**LIMD1 (LIM domain-containing protein 1), Sus scrofa**

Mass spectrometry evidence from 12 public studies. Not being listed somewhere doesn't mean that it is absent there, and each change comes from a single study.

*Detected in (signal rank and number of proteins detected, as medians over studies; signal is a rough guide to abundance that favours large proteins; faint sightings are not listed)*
• peripheral blood mononuclear cells  #750 of 2800 (1 study)
• lung lower lobe  #990 of 3200 (1 study)
• lung  #1200 of 4200 (2 studies, 590 to 1700)
• lung  #1300 of 4600 (1 study)
• lung upper lobe  #1100 of 2900 (1 study)
• left atrium  #2100 of 5200 (1 study)
• right ventricle  #2100 of 5000 (1 study)
• left ventricle  #2100 of 5000 (1 study)
• right atrium  #2300 of 5200 (1 study)
• anterior pituitary cells  #3600 of 6400 (1 study)
• longissimus dorsi muscle  #3200 of 5100 (1 study)
• endometrium  #3600 of 5100 (1 study)
• pancreas  #4200 of 6900 (1 study)
• liver  #3900 of 5600 (1 study)
• pancreatic ductal organoids  #4900 of 8300 (1 study)